Title: Proteins in large extracellular vesicles (LO pellet) from mouse 4T1 breast cancer cells (rows 1–341 of 6488)

4T1 is a mouse mammary carcinoma line that models aggressive, metastatic triple-negative breast cancer. Here, the pellet of large extracellular vesicles released into the culture medium was collected and lysed for proteomics. Large vesicles bud from the plasma membrane and can carry cytoplasmic and membrane cargo from the parent cell.

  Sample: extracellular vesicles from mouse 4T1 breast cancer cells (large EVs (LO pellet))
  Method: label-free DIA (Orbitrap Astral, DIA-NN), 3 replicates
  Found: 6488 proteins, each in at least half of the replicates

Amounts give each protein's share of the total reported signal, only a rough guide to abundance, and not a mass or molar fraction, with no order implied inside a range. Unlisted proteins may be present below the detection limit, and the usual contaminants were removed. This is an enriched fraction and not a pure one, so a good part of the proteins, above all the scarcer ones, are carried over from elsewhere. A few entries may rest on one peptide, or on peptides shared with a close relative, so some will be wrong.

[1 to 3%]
Symbol,Accession,Protein name,Known location
Actb,P60710,"Actin, cytoplasmic 1",cytoplasm and cytoskeleton
Anxa5,P48036,Annexin A5,
Fn1,P11276,Fibronectin,secreted and extracellular space
Hsp90ab1,P11499,Heat shock protein HSP 90-beta,cytoplasm and melanosome

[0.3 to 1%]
Gene name,Accession,Protein,Known location
Aldoa,P05064,Fructose-bisphosphate aldolase A,cytoplasm and myofibril
Anxa1,P10107,Annexin A1,nucleus and cytoplasm
Anxa2,P07356,Annexin A2,secreted and extracellular space
Anxa6,P14824,Annexin A6,cytoplasm and melanosome
Atp1a1,Q8VDN2,Sodium/potassium-transporting ATPase subunit alpha-1,cell membrane and basolateral cell membrane
Bsg,P18572,Basigin,cell membrane and photoreceptor inner segment
Cfl1,P18760,Cofilin-1,nucleus and cytoplasm
Eef1a1,P10126,Elongation factor 1-alpha 1,cytoplasm and nucleus
Eef2,P58252,Elongation factor 2,cytoplasm and nucleus
Eno1,P17182,Alpha-enolase,cytoplasm and cell membrane
Gapdh,P16858,Glyceraldehyde-3-phosphate dehydrogenase,cytoplasm and cytosol
Gnas,Q6R0H7,Guanine nucleotide-binding protein G(s) subunit alpha isoforms XLas,cell membrane and apical cell membrane
Gnb2,P62880,Guanine nucleotide-binding protein G(I)/G(S)/G(T) subunit beta-2,cytoplasm and perinuclear region
Gpa33,Q9JKA5,Cell surface A33 antigen,membrane
H2az1,P0C0S6,Histone H2A.Z,nucleus and chromosome
H4c1,P62806,Histone H4,nucleus and chromosome
Hspa5,P20029,Endoplasmic reticulum chaperone BiP,endoplasmic reticulum and melanosome
Hspa8,P63017,Heat shock cognate 71 kDa protein,cytoplasm and melanosome
Itga3,Q62470,Integrin alpha-3,cell membrane and cell projection
Itgb1,P09055,Integrin beta-1,cell membrane and cell projection
Ldha,P06151,L-lactate dehydrogenase A chain,cytoplasm
Lgals1,P16045,Galectin-1,secreted and extracellular space
Mfge8,P21956,Lactadherin,membrane and secreted
Msn,P26041,Moesin,cell membrane and cytoplasm
Myof,Q69ZN7,Myoferlin,cell membrane and nucleus
Pfn1,P62962,Profilin-1,cytoplasm and cytoskeleton
Pkm,P52480,Pyruvate kinase PKM,cytoplasm and nucleus
Prdx1,P35700,Peroxiredoxin-1,cytoplasm
Rap1b,Q99JI6,Ras-related protein Rap-1b,cell membrane and cytoplasm
Rpl10a,P53026,Large ribosomal subunit protein uL1,cytoplasm
Rpl4,Q9D8E6,Large ribosomal subunit protein uL4,cytoplasm
Rps13,P62301,Small ribosomal subunit protein uS15,cytoplasm and nucleus
Rps25,P62852,Small ribosomal subunit protein eS25,cytoplasm
Rps3,P62908,Small ribosomal subunit protein uS3,cytoplasm and nucleus
Rps9,Q6ZWN5,Small ribosomal subunit protein uS4,cytoplasm and nucleus
S100a10,P08207,Protein S100-A10,
Slc16a1,P53986,Monocarboxylate transporter 1,cell membrane and basolateral cell membrane
Slc25a3,Q8VEM8,Solute carrier family 25 member 3,mitochondrion
Slc3a2,P10852,Amino acid transporter heavy chain SLC3A2,apical cell membrane and cell membrane
Tpm1,P58771,Tropomyosin alpha-1 chain,cytoplasm and cytoskeleton
Tuba1c,P68373,Tubulin alpha-1C chain,cytoplasm and cytoskeleton
Ywhaz,P63101,14-3-3 protein zeta/delta,cytoplasm and melanosome

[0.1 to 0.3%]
Gene,Accession,Protein,Known location
Actn1,Q7TPR4,Alpha-actinin-1,cytoplasm and cytoskeleton
Actn4,P57780,Alpha-actinin-4,nucleus and cytoplasm
Aldh2,P47738,"Aldehyde dehydrogenase, mitochondrial",mitochondrion
Anxa11,P97384,Annexin A11,cytoplasm and melanosome
Anxa3,O35639,Annexin A3,
Anxa4,P97429,Annexin A4,zymogen granule membrane
Anxa7,Q07076,Annexin A7,
Arf3,P61205,ADP-ribosylation factor 3,Golgi and cytoplasm
Arhgdia,Q99PT1,Rho GDP-dissociation inhibitor 1,cytoplasm
Atp1b3,P97370,Sodium/potassium-transporting ATPase subunit beta-3,apical cell membrane and basolateral cell membrane
Atp5f1a,Q03265,"ATP synthase F(1) complex subunit alpha, mitochondrial",mitochondrion and cell membrane
Atp5f1b,P56480,"ATP synthase F(1) complex catalytic subunit beta, mitochondrial",mitochondrion
Atp5mf,P56135,"ATP synthase F(0) complex subunit f, mitochondrial",mitochondrion
Atp5po,Q9DB20,"ATP synthase peripheral stalk subunit OSCP, mitochondrial",mitochondrion
Basp1,Q91XV3,Brain acid soluble protein 1,cell membrane and cell projection
Calm1,P0DP26,Calmodulin-1,cytoplasm and cytoskeleton
Calr,P14211,Calreticulin,endoplasmic reticulum and cytoplasm
Canx,P35564,Calnexin,endoplasmic reticulum and mitochondrion
Cct2,P80314,T-complex protein 1 subunit beta,cytoplasm
Cct3,P80318,T-complex protein 1 subunit gamma,cytoplasm
Cct4,P80315,T-complex protein 1 subunit delta,cytoplasm and melanosome
Cct6a,P80317,T-complex protein 1 subunit zeta,cytoplasm
Cct7,P80313,T-complex protein 1 subunit eta,cytoplasm
Cct8,P42932,T-complex protein 1 subunit theta,cytoplasm and cytoskeleton
Cd44,P15379,CD44 antigen,cell membrane and cell projection
Cd47,Q61735,Leukocyte surface antigen CD47,cell membrane
Cdc42,P60766,Cell division control protein 42 homolog,cell membrane and midbody
Clic1,Q9Z1Q5,Chloride intracellular channel protein 1,nucleus and cytoplasm
Cltc,Q68FD5,Clathrin heavy chain 1,cytoplasmic vesicle membrane and membrane
Clu,Q06890,Clusterin,secreted and nucleus
Cox4i1,P19783,"Cytochrome c oxidase subunit 4 isoform 1, mitochondrial",mitochondrion
Cyb5r3,Q9DCN2,NADH-cytochrome b5 reductase 3,endoplasmic reticulum and mitochondrion
Dstn,Q9R0P5,Destrin,
Eef1d,P57776,Elongation factor 1-delta,nucleus
Eef1g,Q9D8N0,Elongation factor 1-gamma,
Eif5a,P63242,Eukaryotic translation initiation factor 5A-1,cytoplasm and nucleus
Epcam,Q99JW5,Epithelial cell adhesion molecule,lateral cell membrane and cell junction
Fasn,P19096,Fatty acid synthase,cytoplasm and melanosome
Gna11,P21278,Guanine nucleotide-binding protein subunit alpha-11,cell membrane and cytoplasm
Gnai2,P08752,Guanine nucleotide-binding protein G(i) subunit alpha-2,cytoplasm and cytoskeleton
Gnb1,P62874,Guanine nucleotide-binding protein G(I)/G(S)/G(T) subunit beta-1,
Gprc5a,Q8BHL4,Retinoic acid-induced protein 3,cell membrane
H1-2,P15864,Histone H1.2,nucleus and chromosome
H2-K1,P01902,"H-2 class I histocompatibility antigen, K-D alpha chain",membrane
H2bc14,P10854,Histone H2B type 1-M,nucleus and chromosome
Hint1,P70349,Adenosine 5'-monophosphoramidase HINT1,cytoplasm and nucleus
Hsp90aa1,P07901,Heat shock protein HSP 90-alpha,nucleus and cytoplasm
Hsp90b1,P08113,Endoplasmin,endoplasmic reticulum and sarcoplasmic reticulum lumen
Hspd1,P63038,"60 kDa heat shock protein, mitochondrial",mitochondrion
Hspg2,Q05793,Basement membrane-specific heparan sulfate proteoglycan core protein,secreted and extracellular space
Iqgap1,Q9JKF1,Ras GTPase-activating-like protein IQGAP1,cell membrane and nucleus
Itga2,Q62469,Integrin alpha-2,membrane
Itga6,Q61739,Integrin alpha-6,cell membrane
Itgb4,A2A863,Integrin beta-4,cell membrane and cell junction
Kras,P32883,GTPase KRas,cell membrane and endomembrane system
Krt18,P05784,"Keratin, type I cytoskeletal 18",nucleus and cytoplasm
Krt8,P11679,"Keratin, type II cytoskeletal 8",cytoplasm and nucleus
Lcp1,Q61233,Plastin-2,cytoplasm and cytoskeleton
Mdh2,P08249,"Malate dehydrogenase, mitochondrial",mitochondrion
Mif,P34884,Macrophage migration inhibitory factor,secreted and cytoplasm
Mtap,Q9CQ65,S-methyl-5'-thioadenosine phosphorylase,cytoplasm and nucleus
Myadm,O35682,Myeloid-associated differentiation marker,membrane
Myh14,Q6URW6,Myosin-14,
Myh9,Q8VDD5,Myosin-9,cytoplasm and cytoskeleton
Myl12b,Q3THE2,Myosin regulatory light chain 12B,
Myl6,Q60605,Myosin light polypeptide 6,
Nme2,Q01768,Nucleoside diphosphate kinase B,cytoplasm and cell projection
Npm1,Q61937,Nucleophosmin,nucleus and nucleolus
Nt5e,Q61503,5'-nucleotidase,cell membrane
P10404,P10404,MLV-related proviral Env polyprotein,virion membrane and cell membrane
Pabpc1,P29341,Polyadenylate-binding protein 1,cytoplasm and stress granule
Pdia3,P27773,Protein disulfide-isomerase A3,endoplasmic reticulum and melanosome
Pgk1,P09411,Phosphoglycerate kinase 1,cytoplasm and cytosol
Phb1,P67778,Prohibitin 1,mitochondrion and nucleus
Phb2,O35129,Prohibitin-2,mitochondrion and cytoplasm
Phgdh,Q61753,D-3-phosphoglycerate dehydrogenase,
Plec,Q9QXS1,Plectin,cytoplasm and cytoskeleton
Plscr3,Q9JIZ9,Phospholipid scramblase 3,mitochondrion and nucleus
Ppia,P17742,Peptidyl-prolyl cis-trans isomerase A,cytoplasm and secreted
Prdx2,Q61171,Peroxiredoxin-2,cytoplasm
Psma1,Q9R1P4,Proteasome subunit alpha type-1,cytoplasm and nucleus
Rab2a,P53994,Ras-related protein Rab-2A,endoplasmic reticulum and melanosome
Rab5c,P35278,Ras-related protein Rab-5C,cell membrane and early endosome membrane
Rab7a,P51150,Ras-related protein Rab-7a,cytoplasmic vesicle and phagosome membrane
Rab8a,P55258,Ras-related protein Rab-8A,cell membrane and Golgi
Rac1,P63001,Ras-related C3 botulinum toxin substrate 1,cell membrane and melanosome
Rack1,P68040,Small ribosomal subunit protein RACK1,cell membrane and cytoplasm
Ran,P62827,GTP-binding nuclear protein Ran,nucleus and cytoplasm
Rhoa,Q9QUI0,Transforming protein RhoA,cell membrane and cytoplasm
Rpl12,P35979,Large ribosomal subunit protein uL11,cytoplasm
Rpl13,P47963,Large ribosomal subunit protein eL13,cytoplasm
Rpl13a,P19253,Large ribosomal subunit protein uL13,cytoplasm
Rpl14,Q9CR57,Large ribosomal subunit protein eL14,cytoplasm
Rpl15,Q9CZM2,Large ribosomal subunit protein eL15,cytoplasm
Rpl18,P35980,Large ribosomal subunit protein eL18,cytoplasm and cytosol
Rpl22,P67984,Large ribosomal subunit protein eL22,cytoplasm
Rpl23,P62830,Large ribosomal subunit protein uL14,cytoplasm
Rpl23a,P62751,Large ribosomal subunit protein uL23,cytoplasm and nucleus
Rpl26,P61255,Large ribosomal subunit protein uL24,cytoplasm
Rpl27a,P14115,Large ribosomal subunit protein uL15,cytoplasm
Rpl3,P27659,Large ribosomal subunit protein uL3,nucleus and nucleolus
Rpl30,P62889,Large ribosomal subunit protein eL30,cytoplasm
Rpl31,P62900,Large ribosomal subunit protein eL31,cytoplasm
Rpl34,Q9D1R9,Large ribosomal subunit protein eL34,cytoplasm and cytosol
Rpl35,Q6ZWV7,Large ribosomal subunit protein uL29,cytoplasm
Rpl6,P47911,Large ribosomal subunit protein eL6,cytoplasm and cytosol
Rpl7,P14148,Large ribosomal subunit protein uL30,cytoplasm
Rpl7a,P12970,Large ribosomal subunit protein eL8,cytoplasm
Rpl9,P51410,Large ribosomal subunit protein uL6,cytoplasm
Rplp0,P14869,Large ribosomal subunit protein uL10,nucleus and cytoplasm
Rplp2,P99027,Large ribosomal subunit protein P2,
Rpn1,Q91YQ5,Dolichyl-diphosphooligosaccharide--protein glycosyltransferase subunit 1,endoplasmic reticulum
Rps14,P62264,Small ribosomal subunit protein uS11,cytoplasm and nucleus
Rps15a,P62245,Small ribosomal subunit protein uS8,cytoplasm and nucleus
Rps16,P14131,Small ribosomal subunit protein uS9,cytoplasm and nucleus
Rps18,P62270,Small ribosomal subunit protein uS13,cytoplasm
Rps19,Q9CZX8,Small ribosomal subunit protein eS19,cytoplasm and nucleus
Rps2,P25444,Small ribosomal subunit protein uS5,cytoplasm and nucleus
Rps20,P60867,Small ribosomal subunit protein uS10,cytoplasm
Rps23,P62267,Small ribosomal subunit protein uS12,cytoplasm and cytosol
Rps27a,P62983,Ubiquitin-ribosomal protein eS31 fusion protein,cytoplasm and nucleus
Rps28,P62858,Small ribosomal subunit protein eS28,cytoplasm and cytosol
Rps3a,P97351,Small ribosomal subunit protein eS1,cytoplasm and nucleus
Rps4x,P62702,Small ribosomal subunit protein eS4,cytoplasm and nucleus
Rps5,P97461,Small ribosomal subunit protein uS7,cytoplasm and nucleus
Rps6,P62754,Small ribosomal subunit protein eS6,cytoplasm and nucleus
Rps8,P62242,Small ribosomal subunit protein eS8,cytoplasm and membrane
Rpsa,P14206,Small ribosomal subunit protein uS2,cell membrane and cytoplasm
S100a11,P50543,Protein S100-A11,cytoplasm and nucleus
Slc25a4,P48962,ADP/ATP translocase 1,mitochondrion and membrane
Slc25a5,P51881,ADP/ATP translocase 2,mitochondrion and membrane
Smpdl3b,P58242,Acid sphingomyelinase-like phosphodiesterase 3b,secreted and cell membrane
Ssr1,Q9CY50,Translocon-associated protein subunit alpha,endoplasmic reticulum
Stip1,Q60864,Stress-induced-phosphoprotein 1,cytoplasm and nucleus
Tcp1,P11983,T-complex protein 1 subunit alpha,cytoplasm and cytosol
Tfrc,Q62351,Transferrin receptor protein 1,cell membrane and melanosome
Tpi1,P17751,Triosephosphate isomerase,cytoplasm
Tpm3,P21107,Tropomyosin alpha-3 chain,cytoplasm and cytoskeleton
Tpm4,Q6IRU2,Tropomyosin alpha-4 chain,cytoplasm and cytoskeleton
Tuba4a,P68368,Tubulin alpha-4A chain,cytoplasm and cytoskeleton
Tubb4b,P68372,Tubulin beta-4B chain,cytoplasm and cytoskeleton
Tubb5,P99024,Tubulin beta-5 chain,cytoplasm and cytoskeleton
Tubb6,Q922F4,Tubulin beta-6 chain,cytoplasm and cytoskeleton
Vcp,Q01853,Transitional endoplasmic reticulum ATPase,cytoplasm and cytosol
Vdac1,Q60932,Non-selective voltage-gated ion channel VDAC1,mitochondrion and cell membrane
Vdac3,Q60931,Non-selective voltage-gated ion channel VDAC3,mitochondrion and membrane
Wdr1,O88342,WD repeat-containing protein 1,cytoplasm and cytoskeleton
Ywhae,P62259,14-3-3 protein epsilon,nucleus and cytoplasm
Ywhag,P61982,14-3-3 protein gamma,cytoplasm and cytosol
Ywhaq,P68254,14-3-3 protein theta,cytoplasm

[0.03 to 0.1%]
Gene name,Protein id,Description,Known location
Aars1,Q8BGQ7,"Alanine--tRNA ligase, cytoplasmic",cytoplasm and nucleus
Actr3,Q99JY9,Actin-related protein 3,cytoplasm and cytoskeleton
Ahcy,P50247,Adenosylhomocysteinase,cytoplasm and melanosome
Alcam,Q61490,CD166 antigen,cell membrane and cell projection
Aprt,P08030,Adenine phosphoribosyltransferase,cytoplasm
Arf4,P61750,ADP-ribosylation factor 4,Golgi and membrane
Arl8b,Q9CQW2,ADP-ribosylation factor-like protein 8B,late endosome membrane and lysosome
Arpc3,Q9JM76,Actin-related protein 2/3 complex subunit 3,cytoplasm and cytoskeleton
Arpc4,P59999,Actin-related protein 2/3 complex subunit 4,cytoplasm and cytoskeleton
Atic,Q9CWJ9,Bifunctional purine biosynthesis protein ATIC,cytoplasm and cytosol
Atp1b1,P14094,Sodium/potassium-transporting ATPase subunit beta-1,cell membrane and apical cell membrane
Atp2b1,G5E829,Plasma membrane calcium-transporting ATPase 1,cell membrane and basolateral cell membrane
Atp5pb,Q9CQQ7,"ATP synthase peripheral stalk subunit b, mitochondrial",mitochondrion
Atp6v0d1,P51863,V-type proton ATPase subunit d 1,membrane and lysosome
Bst1,Q64277,ADP-ribosyl cyclase/cyclic ADP-ribose hydrolase 2,cell membrane
Bst2,Q8R2Q8,Bone marrow stromal antigen 2,Golgi and cell membrane
Capg,P24452,Macrophage-capping protein,nucleus and cytoplasm
Capns1,O88456,Calpain small subunit 1,cytoplasm and cell membrane
Cct5,P80316,T-complex protein 1 subunit epsilon,cytoplasm and cytoskeleton
Cd151,O35566,CD151 antigen,cell membrane
Cldn3,Q9Z0G9,Claudin-3,cell junction and tight junction
Cldn4,O35054,Claudin-4,cell junction and tight junction
Col4a2,P08122,Collagen alpha-2(IV) chain,secreted and extracellular space
Cox5b,P19536,"Cytochrome c oxidase subunit 5B, mitochondrial",mitochondrion
Cox6c,Q9CPQ1,Cytochrome c oxidase subunit 6C,mitochondrion
Cp,Q61147,Ceruloplasmin,secreted
Cpne3,Q8BT60,Copine-3,nucleus and cytoplasm
Csad,Q9DBE0,Cysteine sulfinic acid decarboxylase,
Ctnna1,P26231,Catenin alpha-1,cytoplasm and cytoskeleton
Ctnnb1,Q02248,Catenin beta-1,cytoplasm and nucleus
Cyb5b,Q9CQX2,Cytochrome b5 type B,mitochondrion
Ddost,O54734,Dolichyl-diphosphooligosaccharide--protein glycosyltransferase 48 kDa subunit,endoplasmic reticulum
Dync1h1,Q9JHU4,Cytoplasmic dynein 1 heavy chain 1,cytoplasm and cytoskeleton
Eef1b,O70251,Elongation factor 1-beta,
Ehd1,Q9WVK4,EH domain-containing protein 1,recycling endosome membrane and early endosome membrane
Eif4a1,P60843,Eukaryotic initiation factor 4A-I,cytoplasm and perinuclear region
Endod1,Q8C522,Endonuclease domain-containing 1 protein,secreted
Esd,Q9R0P3,S-formylglutathione hydrolase,cytoplasm and cytoplasmic vesicle
Ezr,P26040,Ezrin,apical cell membrane and cell projection
FAM120A,Q6A0A9,Constitutive coactivator of PPAR-gamma-like protein 1,cytoplasm and cell membrane
Flot1,O08917,Flotillin-1,cell membrane and endosome
Fscn1,Q61553,Fascin,cytoplasm and cytosol
Fth1,P09528,Ferritin heavy chain,cytoplasm and cytoplasmic vesicle
Gpd2,Q64521,"Glycerol-3-phosphate dehydrogenase, mitochondrial",mitochondrion
Gsr,P47791,"Glutathione reductase, mitochondrial",mitochondrion and cytoplasm
H1-4,P43274,Histone H1.4,nucleus and chromosome
H1-5,P43276,Histone H1.5,nucleus and chromosome
H2-D1,P01900,"H-2 class I histocompatibility antigen, D-D alpha chain",membrane
Hnrnpab,Q99020,Heterogeneous nuclear ribonucleoprotein A/B,nucleus and cytoplasm
Hnrnpd,Q60668,Heterogeneous nuclear ribonucleoprotein D0,nucleus and cytoplasm
Hnrnpk,P61979,Heterogeneous nuclear ribonucleoprotein K,cytoplasm and nucleus
Hsd17b12,O70503,Very-long-chain 3-oxoacyl-CoA reductase,endoplasmic reticulum
Hspa9,P38647,"Stress-70 protein, mitochondrial",mitochondrion and nucleus
Hspe1,Q64433,"10 kDa heat shock protein, mitochondrial",mitochondrion
Htra1,Q9R118,Serine protease HTRA1,cell membrane and secreted
Ipo5,Q8BKC5,Importin-5,cytoplasm and nucleus
Itgav,P43406,Integrin alpha-V,cell membrane and cell junction
Kpnb1,P70168,Importin subunit beta-1,cytoplasm and nucleus
Krt19,P19001,"Keratin, type I cytoskeletal 19",
Krt7,Q9DCV7,"Keratin, type II cytoskeletal 7",
Lamp1,P11438,Lysosome-associated membrane glycoprotein 1,lysosome and endosome membrane
Lman2,Q9DBH5,Vesicular integral-membrane protein VIP36,Golgi
Lmna,P48678,Prelamin-A/C,nucleus and nucleoplasm
Lnpep,Q8C129,Leucyl-cystinyl aminopeptidase,cell membrane and endomembrane system
Lrrc59,Q922Q8,Leucine-rich repeat-containing protein 59,microsome membrane and endoplasmic reticulum
Ly75,Q60767,Lymphocyte antigen 75,membrane
Mdh1,P14152,"Malate dehydrogenase, cytoplasmic",cytoplasm and cytosol
Mtco2,P00405,Cytochrome c oxidase subunit 2,mitochondrion
Myh10,Q61879,Myosin-10,cell projection and lamellipodium
Nap1l1,P28656,Nucleosome assembly protein 1-like 1,nucleus and cytoplasm
Nherf1,P70441,Na(+)/H(+) exchange regulatory cofactor NHE-RF1,cytoplasm and apical cell membrane
Niban2,Q8R1F1,Protein Niban 2,cytoplasm and cytosol
Nme1,P15532,Nucleoside diphosphate kinase A,cytoplasm and nucleus
Nptn,P97300,Neuroplastin,cell membrane and postsynaptic density
Otub1,Q7TQI3,Ubiquitin thioesterase OTUB1,cytoplasm
P4hb,P09103,Protein disulfide-isomerase,endoplasmic reticulum and melanosome
Pa2g4,P50580,Proliferation-associated protein 2G4,cytoplasm and nucleus
Pafah1b3,Q61205,Platelet-activating factor acetylhydrolase IB subunit alpha1,cytoplasm
Pcbp1,P60335,Poly(rC)-binding protein 1,nucleus and cytoplasm
Pcbp2,Q61990,Poly(rC)-binding protein 2,nucleus and cytoplasm
Pdcd6ip,Q9WU78,Programmed cell death 6-interacting protein,cytoplasm and cytosol
Pdia6,Q922R8,Protein disulfide-isomerase A6,endoplasmic reticulum and cell membrane
Pebp1,P70296,Phosphatidylethanolamine-binding protein 1,cytoplasm
Pfkl,P12382,"ATP-dependent 6-phosphofructokinase, liver type",cytoplasm
Pgam1,Q9DBJ1,Phosphoglycerate mutase 1,
Plet1,Q8VEN2,Placenta-expressed transcript 1 protein,apical cell membrane
Plp2,Q9R1Q7,Proteolipid protein 2,membrane
Plscr1,Q9JJ00,Phospholipid scramblase 1,cell membrane and nucleus
Por,P37040,NADPH--cytochrome P450 reductase,endoplasmic reticulum
Ppa1,Q9D819,Inorganic pyrophosphatase,cytoplasm
Ppib,P24369,Peptidyl-prolyl cis-trans isomerase B,endoplasmic reticulum and melanosome
Ppid,Q9CR16,Peptidyl-prolyl cis-trans isomerase D,cytoplasm and nucleus
Ppp2ca,P63330,Serine/threonine-protein phosphatase 2A catalytic subunit alpha isoform,cytoplasm and nucleus
Ppp2r1a,Q76MZ3,Serine/threonine-protein phosphatase 2A 65 kDa regulatory subunit A alpha isoform,cytoplasm and nucleus
Prdx6,O08709,Peroxiredoxin-6,cytoplasm and lysosome
Prps1,Q9D7G0,Ribose-phosphate pyrophosphokinase 1,
Psma6,Q9QUM9,Proteasome subunit alpha type-6,cytoplasm and nucleus
Psma7,Q9Z2U0,Proteasome subunit alpha type-7,cytoplasm and nucleus
Psme1,P97371,Proteasome activator complex subunit 1,
Ptgfrn,Q9WV91,Prostaglandin F2 receptor negative regulator,endoplasmic reticulum and Golgi
Rab11b,P46638,Ras-related protein Rab-11B,recycling endosome membrane and cytoplasmic vesicle
Rab14,Q91V41,Ras-related protein Rab-14,recycling endosome and early endosome membrane
Rab1a,P62821,Ras-related protein Rab-1A,Golgi and endoplasmic reticulum
Rab1b,Q9D1G1,Ras-related protein Rab-1B,cytoplasm and membrane
Rap2b,P61226,Ras-related protein Rap-2b,recycling endosome membrane
Rpl11,Q9CXW4,Large ribosomal subunit protein uL5,nucleus and nucleolus
Rpl17,Q9CPR4,Large ribosomal subunit protein uL22,cytoplasm
Rpl18a,P62717,Large ribosomal subunit protein eL20,cytoplasm
Rpl21,O09167,Large ribosomal subunit protein eL21,cytoplasm and cytosol
Rpl38,Q9JJI8,Large ribosomal subunit protein eL38,cytoplasm
Rpl5,P47962,Large ribosomal subunit protein uL18,cytoplasm and nucleus
Rpl8,P62918,Large ribosomal subunit protein uL2,cytoplasm
Rps10,P63325,Small ribosomal subunit protein eS10,cytoplasm and nucleus
Rps11,P62281,Small ribosomal subunit protein uS17,cytoplasm and nucleus
Rps12,P63323,Small ribosomal subunit protein eS12,nucleus and nucleolus
Rps17,P63276,Small ribosomal subunit protein eS17,cytoplasm and nucleus
Rras,P10833,Ras-related protein R-Ras,cell membrane
Rtn4,Q99P72,Reticulon-4,endoplasmic reticulum and cell membrane
Ruvbl1,P60122,RuvB-like 1,nucleus and nucleoplasm
Ruvbl2,Q9WTM5,RuvB-like 2,nucleus and nucleoplasm
S100a4,P07091,Protein S100-A4,secreted and nucleus
Sar1b,Q9CQC9,Small COPII coat GTPase SAR1B,endoplasmic reticulum and Golgi
Septin7,O55131,Septin-7,cytoplasm and chromosome
Set,Q9EQU5,Protein SET,cytoplasm and cytosol
Sfn,O70456,14-3-3 protein sigma,cytoplasm and nucleus
Slc1a5,P51912,Neutral amino acid transporter B(0),cell membrane and melanosome
Slc25a24,Q8BMD8,Mitochondrial adenyl nucleotide antiporter SLC25A24,mitochondrion
Slc6a6,O35316,Sodium- and chloride-dependent taurine transporter,cell membrane
Slc7a5,Q9Z127,Large neutral amino acids transporter small subunit 1,apical cell membrane and cell membrane
Slc7a6,Q8BGK6,Y+L amino acid transporter 2,cell membrane
Sptan1,P16546,"Spectrin alpha chain, non-erythrocytic 1",cytoplasm and cytoskeleton
Sptbn1,Q62261,"Spectrin beta chain, non-erythrocytic 1",cytoplasm and cytoskeleton
St13,Q99L47,Hsc70-interacting protein,cytoplasm
Stom,P54116,Stomatin,cell membrane and cytoplasm
Tagln2,Q9WVA4,Transgelin-2,
Tkt,P40142,Transketolase,
Tmed5,Q9CXE7,Transmembrane emp24 domain-containing protein 5,endoplasmic reticulum and Golgi
Tmed9,Q99KF1,Transmembrane emp24 domain-containing protein 9,endoplasmic reticulum and Golgi
Uba1,Q02053,Ubiquitin-like modifier-activating enzyme 1,cytoplasm and mitochondrion
Vars1,Q9Z1Q9,Valine--tRNA ligase,
Vat1,Q62465,Synaptic vesicle membrane protein VAT-1 homolog,cytoplasm and mitochondrion
Vdac2,Q60930,Non-selective voltage-gated ion channel VDAC2,mitochondrion and membrane
Vwa5a,Q99KC8,von Willebrand factor A domain-containing protein 5A,
Ywhab,Q9CQV8,14-3-3 protein beta/alpha,cytoplasm and melanosome
Ywhah,P68510,14-3-3 protein eta,cytoplasm

The most abundant proteins are plasma-membrane and cortical ones: cytoplasmic actin, moesin, annexins A1, A2, A5 and A6, integrins alpha-3 and beta-1, and basigin. Fibronectin and lactadherin, which coat vesicle surfaces, also rank high. Histones and ribosomal proteins are present as well, so the pellet carries some nuclear and cytosolic material.